CPN2 (Carboxypeptidase N subunit 2), Equus caballus [ENSECAP00000003294]

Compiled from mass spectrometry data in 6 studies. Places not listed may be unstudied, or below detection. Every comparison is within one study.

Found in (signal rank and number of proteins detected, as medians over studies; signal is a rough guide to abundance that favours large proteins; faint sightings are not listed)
synovial fluid  no. 120 of 670 (1 study)
blood plasma  no. 91 of 130 (1 study)
deep digital flexor tendon  no. 1800 of 3900 (1 study)
common digital extensor tendon  no. 1800 of 3800 (1 study)
superficial digital flexor tendon  no. 2000 of 4600 (1 study)
left atrium  no. 2300 of 4500 (1 study)
left ventricle  no. 2300 of 4500 (1 study)
right ventricle  no. 2400 of 4600 (1 study)
right atrium  no. 2200 of 3900 (2 studies, 1900 to 2500)

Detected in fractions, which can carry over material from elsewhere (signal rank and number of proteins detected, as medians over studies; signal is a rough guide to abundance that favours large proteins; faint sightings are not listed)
blood plasma, depleted of abundant proteins  no. 100 of 930 (1 study)